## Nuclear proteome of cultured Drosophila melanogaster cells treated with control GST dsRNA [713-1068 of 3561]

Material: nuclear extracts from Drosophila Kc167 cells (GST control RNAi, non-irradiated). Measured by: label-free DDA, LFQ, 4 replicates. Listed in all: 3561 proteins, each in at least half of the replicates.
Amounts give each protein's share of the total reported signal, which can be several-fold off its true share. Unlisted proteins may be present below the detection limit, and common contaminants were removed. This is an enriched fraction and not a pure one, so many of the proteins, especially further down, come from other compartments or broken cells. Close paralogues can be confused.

713. HDAC1, Histone deacetylase HDAC1  230 ppm
714. tho2, Tho2, isoform B  230 ppm
715. CG4751, MPN domain-containing protein CG4751  230 ppm
716. ppan, Protein Peter pan  230 ppm
717. CG30291, CDK5RAP3 protein homolog  230 ppm
718. Nup35, Nucleoporin Nup35  230 ppm
719. sti, Non-specific serine/threonine protein kinase  230 ppm
720. Dmel\CG9300, LD21924p  230 ppm
721. Bap170, Brahma associated protein 170kD  230 ppm
722. EMC5, Membrane magnesium transporter  230 ppm
723. RfC3, Replication factor C subunit 3  230 ppm
724. Dmel\CG4611, RE45108p  230 ppm
725. Pp1-87B/Pp1-13C, Serine/threonine-protein phosphatase alpha-2 isoform  230 ppm
726. BcDNA.GH08385, BcDNA.GH08385  230 ppm
727. CCT4, T-complex protein 1 subunit delta  230 ppm
728. CG6724, Ribosome biogenesis protein WDR12 homolog  230 ppm
729. Pih1D1, PIH1 domain containing 1, isoform D  230 ppm
730. Cpsf6, Cleavage and polyadenylation specificity factor subunit 6  230 ppm
731. RpI1, DNA-directed RNA polymerase I subunit RPA1  230 ppm
732. Phf5a, PHD finger-like domain-containing protein 5A  230 ppm
733. LeuRS, Leucyl-tRNA synthetase, isoform A  230 ppm
734. Hsp27, Heat shock protein 27  230 ppm
735. wcd, U3 small nucleolar RNA-associated protein 18 homolog  220 ppm
736. Nup107, Nuclear pore complex protein Nup107  220 ppm
737. Trap1, Heat shock protein 75 kDa, mitochondrial  220 ppm
738. Rop, Protein ROP  220 ppm
739. La, La protein homolog  220 ppm
740. Top3alpha, DNA topoisomerase 3-alpha  220 ppm
741. Rme-8, Receptor mediated endocytosis 8, isoform B  220 ppm
742. e(r), Protein enhancer of rudimentary  220 ppm
743. ND-B16.6, NADH dehydrogenase (Ubiquinone) B16.6 subunit, isoform A  220 ppm
744. Pgam5, Serine/threonine-protein phosphatase Pgam5, mitochondrial  220 ppm
745. Clamp, Transcription factor Clamp  220 ppm
746. CG14230, Probable RNA-binding protein CG14230  220 ppm
747. Cdk1, Cyclin-dependent kinase 1  220 ppm
748. Nlp, Nucleoplasmin-like protein  220 ppm
749. DCTN1-p150, Dynactin subunit 1  220 ppm
750. SmE, Probable small nuclear ribonucleoprotein E  220 ppm
751. CG3817, RRP15-like protein  220 ppm
752. key, Kenny, isoform B  220 ppm
753. eIF3m, Eukaryotic translation initiation factor 3 subunit M  220 ppm
754. Pvr, Receptor protein-tyrosine kinase  220 ppm
755. su(Hw), Zinc finger protein su(Hw)  220 ppm
756. Ns1, Guanine nucleotide-binding protein-like 3 homolog  220 ppm
757. Ccdc56, Cytochrome c oxidase assembly factor 3, mitochondrial  220 ppm
758. Cpsf5, Cleavage and polyadenylation specificity factor subunit 5  220 ppm
759. tsr, Cofilin/actin-depolymerizing factor homolog  220 ppm
760. Dmel\CG13185, Midasin  220 ppm
761. Sfmbt, Polycomb protein Sfmbt  210 ppm
762. SMC5, Structural maintenance of chromosomes 5, isoform G  210 ppm
763. mRpL12, GM03767p  210 ppm
764. Kdm5, Lysine-specific demethylase 5  210 ppm
765. mei-38, Meiotic 38, isoform C  210 ppm
766. hang, Zinc finger protein hangover  210 ppm
767. eca, Transmembrane emp24 domain-containing protein eca  210 ppm
768. PHGPx, Glutathione peroxidase  210 ppm
769. E2f2, Transcription factor E2F2  210 ppm
770. Pp2A-29B, Serine/threonine-protein phosphatase PP2A 65 kDa regulatory subunit  210 ppm
771. ssx, Protein sex-lethal  210 ppm
772. EG:8D8.4, EG:8D8.4 protein  210 ppm
773. tefu, Serine/threonine-protein kinase ATM  210 ppm
774. Sec13, Protein SEC13 homolog  210 ppm
775. Nup43, Nucleoporin 43kD  210 ppm
776. CD98hc, CD98 heavy chain, isoform A  210 ppm
777. Dmel\CG8043, GH14121p  210 ppm
778. san, Probable N-acetyltransferase san  210 ppm
779. CG17896, Probable methylmalonate-semialdehyde/malonate-semialdehyde dehydrogenase [acylating], mitochondrial  210 ppm
780. twr, Signal peptidase complex catalytic subunit SEC11  210 ppm
781. coro, Coronin  210 ppm
782. Ras85D, Ras-like protein 1  200 ppm
783. GAA1, Glycosylphosphatidylinositol anchor attachment 1  200 ppm
784. mys, Integrin beta-PS  200 ppm
785. Neos, Neosin, isoform A  200 ppm
786. Mccc1, GM14617p  200 ppm
787. Flo1, Flotillin-1  200 ppm
788. CG1785, Ribosome biogenesis protein NOP53  200 ppm
789. Cp190, Centrosome-associated zinc finger protein Cp190  200 ppm
790. spoon, GM14014p  200 ppm
791. eIF2alpha, Eukaryotic translation initiation factor 2 subunit 1  200 ppm
792. RnpS1, LD23870p  200 ppm
793. CG6179, Nitric oxide synthase-interacting protein homolog  200 ppm
794. REG, LD45860p  200 ppm
795. l(3)72Dn, FI05332p  200 ppm
796. Adf1, Transcription factor Adf-1  200 ppm
797. Dmel\CG12121, RE59932p  200 ppm
798. rad50, DNA repair protein RAD50  200 ppm
799. vers, LD20590p  200 ppm
800. kis, FI24801p1  200 ppm
801. SmD2, Probable small nuclear ribonucleoprotein Sm D2  200 ppm
802. gammaCOP, Coatomer subunit gamma  200 ppm
803. RhoL, MIP16962p  200 ppm
804. Dmel\CG8963, Poly(A) binding protein interacting protein 1, isoform E  200 ppm
805. Chd3, Chromodomain-helicase-DNA-binding protein 3  200 ppm
806. ND-49, Complex I-49kD  200 ppm
807. RPA3, GEO08380p1  200 ppm
808. Sap130, Sin3A-associated protein 130, isoform A  200 ppm
809. Eno, Enolase  200 ppm
810. ND-ACP, Acyl carrier protein, mitochondrial  200 ppm
811. Arp1, Actin-related protein 1  200 ppm
812. Tmem214, AT01533p  200 ppm
813. mle, Dosage compensation regulator mle  200 ppm
814. anon-WO0140519.201, LD40944p  200 ppm
815. Dmel\CG31717, AT30094p  200 ppm
816. Tdrd3, Survival of motor neuron-related-splicing factor 30  200 ppm
817. Opa1, Optic atrophy 1, isoform C  200 ppm
818. mRpL4, Large ribosomal subunit protein uL4m  200 ppm
819. Dmel\CG1703, ATP-binding cassette sub-family F member 1  200 ppm
820. Msp300, Muscle-specific protein 300 kDa, isoform G  200 ppm
821. Dmel\CG7728, LD38375p  200 ppm
822. Arpc2, Actin-related protein 2/3 complex subunit 2  190 ppm
823. smid, Smallminded protein  190 ppm
824. RpL40/Ubi-p63E, Ubiquitin-ribosomal protein eL40 fusion protein  190 ppm
825. CCT6, Chaperonin containing TCP1 subunit 6  190 ppm
826. Tim17b, Translocase of the inner mitochondrial membrane 17b, isoform A  190 ppm
827. Ars2, Serrate RNA effector molecule homolog  190 ppm
828. l(2)k09848, LD47540p  190 ppm
829. Prp31, U4/U6 small nuclear ribonucleoprotein Prp31  190 ppm
830. Dmel\CG2875, LD21615p  190 ppm
831. Dmel\CG5877, Uncharacterized protein, isoform A  190 ppm
832. mask, Ankyrin repeat and KH domain-containing protein mask  190 ppm
833. anon-87Ab, Uncharacterized protein, isoform E  190 ppm
834. l(3)07882, Nucleolar protein 14 homolog  190 ppm
835. LysRS, Lysine--tRNA ligase  190 ppm
836. Cap-D2, Condensin complex subunit 1  190 ppm
837. tou, Toutatis, isoform A  190 ppm
838. Dmel\CG1575, LD45266p  190 ppm
839. Dmel\CG43736, Uncharacterized protein, isoform I  190 ppm
840. scny, Ubiquitin carboxyl-terminal hydrolase 36  190 ppm
841. LD30049, LD30049p  190 ppm
842. Dmel\CG14712, LD43047p  190 ppm
843. Pdi, Protein disulfide-isomerase  190 ppm
844. stwl, LD17962p  190 ppm
845. Ibf2, Insulator binding factor 2  190 ppm
846. Noc2, Nucleolar complex protein 2  190 ppm
847. vig2, SD06613p  190 ppm
848. GCS2beta, Glucosidase 2 beta subunit, isoform A  190 ppm
849. eco, N-acetyltransferase eco  190 ppm
850. deltaCOP, Coatomer subunit delta  190 ppm
851. Sac1, Phosphatidylinositol-3-phosphatase SAC1  190 ppm
852. Su(var)2-HP2, Su(Var)2-HP2, isoform A  190 ppm
853. CG6712, Probable ribosome production factor 1  190 ppm
854. Vha68-2, V-type proton ATPase catalytic subunit A isoform 2  190 ppm
855. Ptp61F, Tyrosine-protein phosphatase non-receptor type 61F  190 ppm
856. Sap-r, BcDNA.GH08312  190 ppm
857. PIG-K, Putative GPI-anchor transamidase  190 ppm
858. Tpc1, Mitochondrial thiamine pyrophosphate carrier  190 ppm
859. Gs2, Glutamine synthetase 2 cytoplasmic  190 ppm
860. SmB, Small nuclear ribonucleoprotein-associated protein B  180 ppm
861. Dmel\CG8132, omega-amidase  180 ppm
862. Dmel\CG6878, Reactive oxygen species modulator 1  180 ppm
863. ND-SGDH, NADH dehydrogenase (Ubiquinone) SGDH subunit, isoform A  180 ppm
864. l(2)05287, FI12406p  180 ppm
865. shrb, Charged multivesicular body protein 4  180 ppm
866. Piezo, Piezo-type mechanosensitive ion channel component  180 ppm
867. Nab2, Zinc finger CCCH domain-containing protein 14  180 ppm
868. Dmel\CG4554, DRIM domain-containing protein  180 ppm
869. e(y)3, Supporter of activation of yellow protein  180 ppm
870. Tlk, non-specific serine/threonine protein kinase  180 ppm
871. Spt20, SAGA complex subunit Spt20  180 ppm
872. spidey, RH59310p  180 ppm
873. lilli, AF4/FMR2 family member lilli  180 ppm
874. mud, Mushroom body defect, isoform J  180 ppm
875. Gapdh2, Glyceraldehyde-3-phosphate dehydrogenase 2  180 ppm
876. Dmel\CG5664, RE31086p  180 ppm
877. cass, Apoptosis inhibitor 5 homolog  180 ppm
878. cg6961, LD35981p  180 ppm
879. Sgt, LD24721p  180 ppm
880. trr, Histone-lysine N-methyltransferase trr  180 ppm
881. Nup214, Nuclear pore complex protein Nup214  180 ppm
882. Nup93-2, Nuclear pore protein  180 ppm
883. mago, Protein mago nashi  180 ppm
884. GC1, Glutamate carrier 1, isoform A  180 ppm
885. Rcd5, GH01794p  180 ppm
886. msps, Protein mini spindles  180 ppm
887. beta'COP, Coatomer subunit beta'  180 ppm
888. UQCR-14, Cytochrome b-c1 complex subunit 7  180 ppm
889. CG11005, LD44221p  180 ppm
890. Tfb4, General transcription factor IIH subunit 3  180 ppm
891. His1:CG33801, Histone H1  180 ppm
892. i207, FI20216p1  180 ppm
893. Prp6, Pre-mRNA-processing factor 6  180 ppm
894. Polr2I, DNA-directed RNA polymerase II subunit RPB9  180 ppm
895. mars, Guanylate kinase-associated protein mars  180 ppm
896. dgt1, Dim gamma-tubulin 1, isoform A  180 ppm
897. Cdc5, Cell division cycle 5, isoform A  180 ppm
898. PNKP, FI07206p  180 ppm
899. CCT8, Chaperonin containing TCP1 subunit 8  170 ppm
900. nrv2, Sodium/potassium-transporting ATPase subunit beta-2  170 ppm
901. Rpn1, 26S proteasome non-ATPase regulatory subunit 2  170 ppm
902. Scox, AT19154p  170 ppm
903. Dme_CG7627, FI20146p1  170 ppm
904. vtd, FI11703p  170 ppm
905. Pabp2, Polyadenylate-binding protein 2  170 ppm
906. anon-WO0118547.80, FI21342p1  170 ppm
907. Psi, P-element somatic inhibitor, isoform C  170 ppm
908. U4-U6-60K, SD09427p  170 ppm
909. Sym, Symplekin  170 ppm
910. jigr1, Jing interacting gene regulatory 1, isoform A  170 ppm
911. Dmel\CG7878, RNA helicase  170 ppm
912. LanA, Laminin subunit alpha  170 ppm
913. blp, Mitochondrial import inner membrane translocase subunit Tim16  170 ppm
914. Dmel\CG14200, Uncharacterized protein, isoform A  170 ppm
915. eIF3c, Eukaryotic translation initiation factor 3 subunit C  170 ppm
916. Prosalpha1, Proteasome subunit alpha type-6  170 ppm
917. Nup37, Nucleoporin Nup37  170 ppm
918. Xpc, DNA repair protein complementing XP-C cells homolog  170 ppm
919. pav, Kinesin-like protein  170 ppm
920. Surf6, Surfeit locus protein 6 homolog  170 ppm
921. RpL24-like, Probable ribosome biogenesis protein RLP24  170 ppm
922. cib, Ciboulot, isoform A  170 ppm
923. CG15684, Oxysterol-binding protein  170 ppm
924. glu, Structural maintenance of chromosomes protein  170 ppm
925. Dmel\CG7806, LD42916p  170 ppm
926. E(Pc), Enhancer of polycomb-like protein  170 ppm
927. Dmel\CG17593, PAT complex subunit CCDC47  170 ppm
928. Polr2C, DNA-directed RNA polymerase II subunit RPB3  170 ppm
929. Rab4, Rab4 protein  170 ppm
930. betaggt-II, Geranylgeranyl transferase type-2 subunit beta  170 ppm
931. Spt6, Transcription elongation factor SPT6  170 ppm
932. IleRS, Isoleucyl-tRNA synthetase, isoform A  170 ppm
933. wapl, Protein wings apart-like  170 ppm
934. Dbp21E2, DEAD box protein 21E2  170 ppm
935. ens, Ensconsin, isoform K  170 ppm
936. uex, Unextended protein  170 ppm
937. Arf1, ADP-ribosylation factor 1  170 ppm
938. Cht2, Probable chitinase 2  170 ppm
939. AsnRS, Asparaginyl-tRNA synthetase, isoform A  160 ppm
940. Fancd2, Fanconi anemia group D2 protein homolog  160 ppm
941. Zn72D, Zinc-finger protein at 72D, isoform B  160 ppm
942. elg1, Enhanced level of genomic instability 1  160 ppm
943. VhaAC39-1, V-type proton ATPase subunit d 1  160 ppm
944. TM9SF2, Transmembrane 9 superfamily member  160 ppm
945. DmRH27, ATP-dependent RNA helicase DDX42  160 ppm
946. gi23171351, FI21235p1  160 ppm
947. Dmel\CG3803, RE54691p  160 ppm
948. Sfxn1-3, Sideroflexin-1-3  160 ppm
949. Ptcd3, Small ribosomal subunit protein mS39  160 ppm
950. Ar1, Aldo-keto reductase 1B  160 ppm
951. Mcm6, DNA replication licensing factor Mcm6  160 ppm
952. vig, LD07162p  160 ppm
953. Polr1E, LD14127p  160 ppm
954. Spn, Spinophilin, isoform B  160 ppm
955. ClC-b, Chloride channel protein  160 ppm
956. Pex16, Peroxisomal membrane protein PEX16  160 ppm
957. Xpd, Xeroderma pigmentosum D  160 ppm
958. Rab2, Ras-related protein Rab-2  160 ppm
959. anon-WO0118547.245, LD24322p  160 ppm
960. Dmel\CG11857, Uncharacterized protein, isoform C  160 ppm
961. Ncoa6, Nuclear receptor coactivator 6, isoform F  160 ppm
962. ND-19, NADH dehydrogenase [ubiquinone] 1 alpha subcomplex subunit 8  160 ppm
963. Mbs, Myosin binding subunit, isoform N  160 ppm
964. Map205, 205 kDa microtubule-associated protein  160 ppm
965. BcDNA.LD23634, BcDNA.LD23634  160 ppm
966. Vps4, vesicle-fusing ATPase  160 ppm
967. Mcm3, DNA replication licensing factor Mcm3  160 ppm
968. LD05530, Uncharacterized protein, isoform B  160 ppm
969. Letm1, Mitochondrial proton/calcium exchanger protein  160 ppm
970. Sf3b3, Splicing factor 3B subunit 3  160 ppm
971. Zw10, Centromere/kinetochore protein zw10  160 ppm
972. Sf3b2, LD45152p  160 ppm
973. qkr58E-3, QKR58E-3  160 ppm
974. ND-B14.5B, NADH dehydrogenase [ubiquinone] 1 subunit C2  160 ppm
975. anon-WO0118547.268, LD19311p  160 ppm
976. iPLA2-VIA, Calcium-independent phospholipase A2 VIA, isoform A  160 ppm
977. Sfxn2, Sideroflexin-2  160 ppm
978. dod, Putative peptidyl-prolyl cis-trans isomerase dodo  160 ppm
979. HmgD, High mobility group protein D  160 ppm
980. Cbp80, Nuclear cap-binding protein subunit 1  160 ppm
981. cg9143, ATP-dependent RNA helicase  160 ppm
982. Sec63, RE14391p  150 ppm
983. sbr, Nuclear RNA export factor 1  150 ppm
984. Dmel\CG13097, U3 small nucleolar ribonucleoprotein protein MPP10  150 ppm
985. omd, Integrator complex subunit 5  150 ppm
986. Uch-L5, Ubiquitin carboxyl-terminal hydrolase  150 ppm
987. DnaJ-1, DnaJ protein homolog 1  150 ppm
988. mbf1, Multiprotein Bridging Factor 1  150 ppm
989. eIF3a, Eukaryotic translation initiation factor 3 subunit A  150 ppm
990. p24-1, P24-related-1, isoform A  150 ppm
991. Dmel\CG9799, LD47749p  150 ppm
992. IntS10, Integrator complex subunit 10  150 ppm
993. Dlic, Dynein light intermediate chain  150 ppm
994. lolal, Longitudinals lacking protein-like  150 ppm
995. Nipped-A, Transcription-associated protein 1  150 ppm
996. mxc, Multi sex combs, isoform A  150 ppm
997. fl(2)d, Pre-mRNA-splicing regulator female-lethal(2)D  150 ppm
998. Dlc90F, Dynein light chain Tctex-type  150 ppm
999. Dmel\CG9795, FI02065p  150 ppm
1000. BEST:CK00496, Uncharacterized protein, isoform A  150 ppm
1001. Nelf-A, Negative elongation factor A  150 ppm
1002. lincRNA.1023, FI02109p  150 ppm
1003. mip40, LD06557p  150 ppm
1004. Set, Protein SET  150 ppm
1005. pcm, 5-3 exoribonuclease 1  150 ppm
1006. mTTF, Transcription termination factor, mitochondrial  150 ppm
1007. PIG-G, FI19823p1  150 ppm
1008. CG32920, RE23139p1  150 ppm
1009. Cdc2rk, Cdc2-related kinase  150 ppm
1010. Polr1C, DNA-directed RNA polymerases I and III subunit RPAC1  150 ppm
1011. CCT3, T-complex protein 1 subunit gamma  150 ppm
1012. mPges2, FI02878p  150 ppm
1013. eIF3e, Eukaryotic translation initiation factor 3 subunit E  150 ppm
1014. Orc3, Origin recognition complex subunit 3  150 ppm
1015. Dmel\CG8507, LD29322p  150 ppm
1016. ND-ASHI, NADH dehydrogenase [ubiquinone] 1 beta subcomplex subunit 8, mitochondrial  150 ppm
1017. Rala, Ras-related protein Ral-a  150 ppm
1018. Galphaq, G protein alpha q subunit  150 ppm
1019. Rexo5, LD29573p  150 ppm
1020. SNRPG, Probable small nuclear ribonucleoprotein G  150 ppm
1021. DmRH5, RNA helicase  150 ppm
1022. Dmel\CG9684, Veneno  150 ppm
1023. dpa, DNA replication licensing factor MCM4  150 ppm
1024. Dmel\CG5946, NADH-cytochrome b5 reductase  150 ppm
1025. AspRS-m, Aspartyl-tRNA synthetase, mitochondrial, isoform A  150 ppm
1026. Mes2, Mesoderm-expressed 2, isoform B  150 ppm
1027. Dmel\CG2247, LD23158p  150 ppm
1028. Swip-1, EF-hand domain-containing protein D2 homolog  150 ppm
1029. Dmel\CG12301, LD31322p  150 ppm
1030. DNAlig3, DNA ligase  150 ppm
1031. EMC8-9, ER membrane protein complex subunit 8/9 homolog  140 ppm
1032. Dmel\CG17327, peptidyl-tRNA hydrolase  140 ppm
1033. l(3)80Fj, Lethal (3) 80Fj, isoform A  140 ppm
1034. Cnx99A, Calnexin 99A, isoform A  140 ppm
1035. Catsup, Protein catecholamines up  140 ppm
1036. BtbVII, BTB-protein-VII, isoform A  140 ppm
1037. ptch, 28S rRNA (uridine-N(3))-methyltransferase  140 ppm
1038. Pmi, Transmembrane protein 11 homolog, mitochondrial  140 ppm
1039. CG10220, RH47216p  140 ppm
1040. Dmel\CG8478, LD23630p  140 ppm
1041. Ku80, ATP-dependent DNA helicase II subunit 2  140 ppm
1042. BCL7-like, BCL7-like  140 ppm
1043. Dmel\CG9641, LD20423p  140 ppm
1044. eIF1, Eukaryotic translation initiation factor eIF1  140 ppm
1045. Arpc3A, Actin-related protein 2/3 complex subunit 3  140 ppm
1046. Sply, Sphingosine-1-phosphate lyase  140 ppm
1047. Hpr1, Hpr1  140 ppm
1048. Parp, Poly [ADP-ribose] polymerase  140 ppm
1049. Nubp2, Cytosolic Fe-S cluster assembly factor Nubp2 homolog  140 ppm
1050. msn, Misshapen, isoform A  140 ppm
1051. Dis3l2, Dis3 like 3-5 exoribonuclease 2, isoform A  140 ppm
1052. nmd, GH08677p  140 ppm
1053. Dmel\CG8468, SD10469p  140 ppm
1054. CG1354, Obg-like ATPase 1  140 ppm
1055. Sec61beta, Protein transport protein Sec61 subunit beta  140 ppm
1056. Pyk, Pyruvate kinase  140 ppm
1057. RpL34a, Large ribosomal subunit protein eL34  140 ppm
1058. Mlf, Myeloid leukemia factor  140 ppm
1059. Dmel\CG10600, Uncharacterized protein, isoform C  140 ppm
1060. Pisd, Phosphatidylserine decarboxylase proenzyme, mitochondrial  140 ppm
1061. Dmel\CG31729, Phospholipid-transporting ATPase  140 ppm
1062. Vha55, V-type proton ATPase subunit B  140 ppm
1063. mRpS29, Small ribosomal subunit protein mS29  140 ppm
1064. ND-13B, NADH dehydrogenase (Ubiquinone) 13 kDa B subunit  140 ppm
1065. chb, CLIP-associating protein  140 ppm
1066. ais, Probable ATP-dependent RNA helicase DDX52  140 ppm
1067. CtsB1, Cathepsin B1, isoform A  140 ppm
1068. WRNexo, 3'-5' exonuclease  140 ppm